Title: Pseudomonas aeruginosa pilQ Fimbrial assembly protein PilQ

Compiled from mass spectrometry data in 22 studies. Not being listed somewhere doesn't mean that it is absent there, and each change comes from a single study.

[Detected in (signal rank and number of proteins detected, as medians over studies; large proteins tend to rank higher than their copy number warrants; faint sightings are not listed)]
  intracellular in epithelial cells (Pseudomonas aeruginosa with Homo sapiens): rank 270 of 4200 (1 study)
  cultured cells: rank 350 of 2700 (17 studies, middle half 200 to 530)
  cultured cells (Pseudomonas aeruginosa with Pseudomonas phage phiKZ): rank 630 of 3000 (2 studies, 230 to 1000)
  cultured cells (Pseudomonas aeruginosa with Pseudomonas phage WCHPA-P1): rank 760 of 3400 (1 study)

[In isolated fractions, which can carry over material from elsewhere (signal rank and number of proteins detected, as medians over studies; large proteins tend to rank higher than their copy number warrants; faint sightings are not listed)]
  cultured cells, outer membrane: rank 38 of 490 (1 study)
  cultured cells, extracellular vesicles: rank 190 of 1200 (1 study)
  cultured cells, membranes: rank 530 of 2000 (2 studies, 49 to 1000)

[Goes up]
  nutrient-replete growth vs 48 h nitrogen starvation [Pseudomonas aeruginosa UCBPP-PA14 cells in MOPS minimal medium]: 1.7× (n=4)

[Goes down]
  lon disruption mutant vs wild type, at 0 min after spectinomycin [Pseudomonas aeruginosa PAO1 cells grown in LB]: 1.5× (n=3)